At1g10510 (embryo defective 2004), Arabidopsis thaliana

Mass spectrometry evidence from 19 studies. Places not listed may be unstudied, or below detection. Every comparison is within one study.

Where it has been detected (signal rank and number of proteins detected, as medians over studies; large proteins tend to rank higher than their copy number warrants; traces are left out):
* rosette | no. 1300 of 4600 (2 studies, 1200 to 1300)
* seedling | no. 1500 of 4500 (8 studies, middle half 1300 to 2400)
* leaf | no. 1300 of 2600 (3 studies, 1200 to 1600)
* whole plant | no. 1900 of 4600 (3 studies, 1500 to 2700)
* leaf epidermis | no. 2200 of 3700 (1 study)
* shoot | no. 3700 of 6000 (3 studies, 1500 to 3800)
* root | no. 4500 of 7300 (2 studies, 3900 to 5000)

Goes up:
* whole seedlings of Arabidopsis thaliana Col-0 grown 3 days in the dark | 72 h white light vs 0 h (etiolated) | 1.7× (n=3)
* whole seedlings of Arabidopsis thaliana Col-0 grown 3 days in the dark | 96 h white light vs 0 h (etiolated) | 1.5× (n=3)

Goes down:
* Arabidopsis thaliana Col-0 plants | carbon starvation vs control with carbon | 2.6× (n=4)
* Arabidopsis thaliana Col-0 plants | nitrogen starvation vs control with nitrogen | 3.4× (n=4)
* Arabidopsis thaliana plants | carbon starvation vs control with carbon, in atg5 knockout | 1.9× (n=4)
* Arabidopsis thaliana plants | carbon starvation vs control with carbon, in atg7 knockout | 4.8× (n=4); this study has 3 more such comparisons

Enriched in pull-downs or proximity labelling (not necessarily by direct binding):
* anti-GFP pull-downs from three-week-old Arabidopsis thaliana plants | SWP73B-YFP pull-down vs YFP-only control | quantified only in SWP73B bait (n=6)